Blood plasma proteome of non-pregnant Thoroughbred mares 14 days after ovulation

Blood plasma was collected from commercially bred Thoroughbred mares 14 days after ovulation that turned out not to be pregnant. These samples serve as the non-pregnant reference for a study looking for systemic signs of early pregnancy in the horse, a time when the conceptus signals to the mother but endocrine pregnancy markers are not yet apparent.

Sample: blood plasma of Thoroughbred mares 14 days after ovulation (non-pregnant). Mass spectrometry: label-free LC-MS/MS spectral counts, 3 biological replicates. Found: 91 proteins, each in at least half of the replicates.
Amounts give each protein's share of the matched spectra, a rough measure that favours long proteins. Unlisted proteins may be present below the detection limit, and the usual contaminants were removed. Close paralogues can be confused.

1. ALB – Albumin [P35747] — 300000 ppm
2. TF – Serotransferrin [P27425] — 63000 ppm
3. A2M – Alpha-2-macroglobulin [F6RI47] — 50000 ppm
4. FGG – Fibrinogen gamma chain [F6W2Y1] — 36000 ppm
5. IGL – Immmunoglobulin lambda light chain variable region [A0A0A1E6H1] — 31000 ppm
6. O97641 – Fibrinogen A-alpha chain — 28000 ppm
7. APOA1 – Apolipoprotein A-I [A0A9L0RR06] — 27000 ppm
8. LOC100067869 – Haptoglobin [F6XWM5] — 27000 ppm
9. SERPINA1 – Serpin family A member 1 [A0A5F5PRE7] — 20000 ppm
10. LOC100059239 – C4a anaphylatoxin [A0A9L0R7H5] — 20000 ppm
11. LOC100050685 – Carboxylic ester hydrolase [A0A9L0SFT5] — 19000 ppm
12. IGHM – Ig mu chain C region [A0A3Q2H908] — 18000 ppm
13. ITIH2 – Inter-alpha-trypsin inhibitor heavy chain 2 [F7DAF6] — 17000 ppm
14. C3 – Complement C3 [A0A9L0RG95] — 17000 ppm
15. FN1 – Fibronectin [Q28377] — 16000 ppm
16. ITIH1 – Inter-alpha-trypsin inhibitor heavy chain H1 [A0A9L0S1S1] — 16000 ppm
17. SERPINC1 – Antithrombin-III [A0A9L0S3J2] — 13000 ppm
18. IGHC1 – Immunoglobulin gamma 1 heavy chain constant region [Q95M34] — 13000 ppm
19. APOA2 – Apolipoprotein A-II [P83704] — 12000 ppm
20. H9GZT5 – Ig-like domain-containing protein — 10000 ppm
21. CP – Ceruloplasmin [F6PQ46] — 10000 ppm
22. hrg – Histidine-rich glycoprotein [A0A915VF08] — 9900 ppm
23. CFB – Complement factor B [A0A3Q2IDD2] — 9800 ppm
24. SERPING1 – Serpin family G member 1 [F7CZW9] — 9000 ppm
25. PLG – Plasminogen [P80010] — 8300 ppm
26. GC – Vitamin D-binding protein [F6T0P6] — 8100 ppm
27. GSN – Gelsolin [Q28372] — 7200 ppm
28. ITIH4 – Inter-alpha-trypsin inhibitor heavy chain 4 [A0A3Q2H3F6] — 7100 ppm
29. A0A9L0RUW3 – Ig-like domain-containing protein — 6500 ppm
30. F2 – Prothrombin [F7BFJ1] — 6000 ppm
31. A0A9L0RKE5 – Ig-like domain-containing protein — 5800 ppm, seen in 2 of 3
32. A0A5F5PFM7 – Ig-like domain-containing protein — 5800 ppm
33. Spi2-10 – Alpha-1-antitrypsin [B5BV09] — 5800 ppm
34. CFH – Complement factor H [F7E3H8] — 5700 ppm
35. ACTB – Actin, cytoplasmic 1 [P60708] — 5200 ppm
36. HBB – Hemoglobin subunit beta [P02062] — 5200 ppm
37. AMBP – Protein AMBP [A0A5F5PEG5] — 4800 ppm
38. FETUB – Fetuin B [F6RRV1] — 4800 ppm
39. JCHAIN – Joining chain of multimeric IgA and IgM [A0A0B4J1C4] — 4600 ppm
40. KNG1 – Thiol proteinase inhibitor [A0A5F5PUE2] — 4600 ppm
41. VTN – Vitronectin [F6V881] — 4500 ppm
42. CFI – Complement factor I [A0A9L0RE17] — 4500 ppm
43. APOH – Beta-2-glycoprotein 1 [F6Z041] — 4000 ppm
44. HPX – Hemopexin [F6X1I8] — 4000 ppm
45. CD5L – CD5 molecule like [A0A9L0TP99] — 3500 ppm
46. F6V5H1 – Ig-like domain-containing protein — 3300 ppm
47. SERPINA10 – Serpin family A member 10 [A0A5F5Q4D2] — 3200 ppm
48. AHSG – Alpha-2-HS-glycoprotein [A0A5F5Q0V8] — 3200 ppm
49. A0A3Q2I7K7 – Globin domain-containing protein — 3200 ppm
50. AFM – Afamin [F7B3I5] — 2700 ppm, seen in 2 of 3
51. APOA4 – Apolipoprotein A-IV [F6RZ27] — 2700 ppm, seen in 2 of 3
52. A0A9L0S6C6 – Ig-like domain-containing protein — 2600 ppm
53. CLU – Clusterin [Q29482] — 2600 ppm
54. C1QB – Adiponectin A [F7BUV8] — 2500 ppm
55. ECM1 – Extracellular matrix protein 1 [F6QYS3] — 2400 ppm
56. C4BPA – Complement component 4 binding protein alpha [A0A3Q2HVB6] — 2200 ppm, seen in 2 of 3
57. AZGP1 – Zinc-alpha-2-glycoprotein [A0A3Q2I8Y6] — 2200 ppm
58. TLN1 – Talin 1 [A0A9L0T6A2] — 2000 ppm, seen in 2 of 3
59. BPIFA2 – BPI fold containing family A member 2 [F7DU87] — 1800 ppm
60. G6PC1 – Amine oxidase [F7DLT3] — 1800 ppm
61. CFP – Complement factor properdin [F6SP74] — 1600 ppm
62. Q9TQW8 – Transferrin — 1600 ppm, seen in 2 of 3
63. SERPINF1 – Serpin family F member 1 [A0A9L0TIY3] — 1500 ppm
64. LOC100630489 – Multifunctional fusion protein [F6RMK1] — 1500 ppm, seen in 2 of 3
65. O97966 – Transferrin — 1500 ppm, seen in 2 of 3
66. LRG1 – Leucine rich alpha-2-glycoprotein 1 [A0A9L0T558] — 1500 ppm, seen in 2 of 3
67. APOE – Apolipoprotein E [F6VBP9] — 1500 ppm
68. C8A – Complement C8 alpha chain [A0A5F5PQS3] — 1500 ppm
69. C5 – Complement C5 [A0A9L0RMF3] — 1400 ppm, seen in 2 of 3
70. ADID – Adiponectin D [A0A9R1SF53] — 1300 ppm
71. LOC106783161 – Sushi domain-containing protein [F6YWC0] — 1300 ppm
72. F10 – Coagulation factor X [F6TDH5] — 1100 ppm
73. RBP4 – Retinol-binding protein 4 [Q28369] — 1100 ppm, seen in 2 of 3
74. F12 – Coagulation factor XII [F7DGR1] — 1100 ppm, seen in 2 of 3
75. VCL – Vinculin [A0A9L0RX02] — 1100 ppm
76. SERPINA3 – Serpin family A member 3 [F6ZLR1] — 1100 ppm
77. TUBB1 – Tubulin beta chain [F6Q666] — 1000 ppm, seen in 2 of 3
78. ATRN – Attractin [F6YWX3] — 1000 ppm, seen in 2 of 3
79. MYH9 – Myosin-9 [F6X485] — 1000 ppm, seen in 2 of 3
80. SERPINF2 – Serpin family F member 2 [A0A9L0TER8] — 1000 ppm, seen in 2 of 3
81. ITIH3 – Inter-alpha-trypsin inhibitor heavy chain H3 [F7AE68] — 950 ppm, seen in 2 of 3
82. C8G – TNF receptor associated factor 2 [F6Y0C1] — 910 ppm, seen in 2 of 3
83. LOC100061763 – Pregnancy zone protein [F6REX3] — 880 ppm
84. C7 – Complement component C7 [A0A9L0TLN0] — 840 ppm, seen in 2 of 3
85. TUBB2A – Tubulin beta chain [A0A9R1SR95] — 840 ppm, seen in 2 of 3
86. TUBA1A – Tubulin alpha chain [A0A3Q2GY21] — 840 ppm, seen in 2 of 3
87. SERPINB10 – Serpin B10 [A0A5F5PNC6] — 810 ppm, seen in 2 of 3
88. F5 – Coagulation factor V [F7DZ01] — 720 ppm, seen in 2 of 3
89. APOM – Apolipoprotein M [F6UEG9] — 720 ppm, seen in 2 of 3
90. Q7M2U4 – Fibrinogen alpha chain — 720 ppm, seen in 2 of 3
91. CST3 – Cystatin C [A0A3Q2I5T2] — 650 ppm, seen in 2 of 3

Albumin heads the list, followed by serotransferrin, alpha-2-macroglobulin, fibrinogen chains, apolipoprotein A-I, haptoglobin and complement components, the usual make-up of mammalian plasma. Hemoglobin beta is detected at a low level, as is common when some red cells lyse during blood collection. Values are each protein's share of the sample's total spectral counts, not absolute amounts.